Title: Polar metabolites in human UOK262 hereditary leiomyomatosis and renal cell cancer cells

UOK262 is a kidney cancer cell line from hereditary leiomyomatosis and renal cell cancer, a syndrome caused by loss of the TCA cycle enzyme fumarate hydratase (FH). Without FH, fumarate builds up to very high levels and reacts with thiols in proteins and small molecules, a modification called succination. Here UOK262 cells engineered to re-express FH and control cells expressing GFP were grown without isotope tracers and extracted in cold methanol for LC-MS of polar metabolites. The profile combines both cell types.

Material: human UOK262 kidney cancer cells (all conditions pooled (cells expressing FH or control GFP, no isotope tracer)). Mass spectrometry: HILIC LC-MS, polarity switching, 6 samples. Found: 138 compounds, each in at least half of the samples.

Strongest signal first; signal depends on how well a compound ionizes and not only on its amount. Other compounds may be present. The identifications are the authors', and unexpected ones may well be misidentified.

Phosphocholine
Glutamic acid
Glycerophosphocholine
Glutamine
Malic acid
Glutathione
2-Oxoglutaric acid
Leucine or Isoleucine
Fumaric acid
Phenylalanine
Proline
Valine
Taurine
Creatine
Palmitic acid
Threonine
Methionine
Citric acid or Isocitric acid
Aspartic acid
CAR 2:0
Glucose
Sorbitol
Arginine
Stearic acid
Betaine
ATP
Carnitine
Tyrosine
Succinic acid
Nicotinamide
Phosphate
Histidine
Lysine
Lactic acid
UDP-N-acetylglucosamine
Fructose 1,6-bisphosphate
ADP
2-Hydroxyglutaric acid
S-(1,2-Dicarboxyethyl)glutathione
NAD+
N-Acetylglutamic acid
GABA
AMP
Choline
Alanine
Phosphoglyceric acid
UTP
Fructose
cis-Aconitic acid
Glycerol 3-phosphate
Tryptophan
Phosphoenolpyruvic acid
Fructose 6-phosphate
S-(2-Succinyl)cysteine
Asparagine
Carbamoylaspartic acid
NADH
Pyruvic acid
Serine
GTP
Oleic acid
UDP-glucuronic acid
Sarcosine
Argininosuccinic acid
GDP
CTP
Imidazoleacetic acid
Methionine sulfoxide
Glutathione disulfide
S-Adenosylmethionine
Dihydroorotic acid
gamma-Butyrobetaine
AIR
SAICAR
Phosphoserine
Glucose 6-phosphate
UMP
CDP
Dihydroxyacetone phosphate
GMP
Lauric acid
2-Aminobutyric acid
6-Phosphogluconic acid
Glycine
IMP
Pentose phosphate
Ornithine
5'-Methylthioadenosine
FGAR
Urocanic acid
CMP
CAR 3:0
Adenylosuccinic acid
UDP
Xylonic acid
Hypotaurine
Xylulose
S-Adenosylhomocysteine
Creatinine
Ascorbic acid
dTMP
NADP+
Orotic acid
Saccharopine
N-Acetylglucosamine phosphate
Folic acid
AICAR
gamma-Glutamylcysteine
Phosphoethanolamine
Fructose 1-phosphate
dTTP
CoA
Kynurenine
1-Methylnicotinamide
Sedoheptulose 7-phosphate
Arachidic acid
N6,N6,N6-Trimethyllysine
Acetyl-CoA
Phosphocreatine
Phosphoribosylamine
dATP
CDP-choline
CAIR
Riboflavin
Cysteine-glutathione disulfide
PRPP
FAICAR
Quinolinic acid
Uric acid
PE
dCTP
CDP-ethanolamine
Guanosine
XMP
Glycineamide ribonucleotide
3-Hydroxy-trimethyllysine
Kynurenic acid
Cystathionine — seen in 4 of 6

Choline metabolites (phosphocholine and glycerophosphocholine), glutamate and glutamine lead the list, alongside TCA cycle intermediates such as malate, 2-oxoglutarate and fumarate. Succination products, S-(2-succinyl)cysteine and succinated glutathione, are detected, as expected when FH-deficient cells contribute to the pool. Because FH-restored and FH-deficient cells are pooled, fumarate-related metabolites reflect a mix of the two states.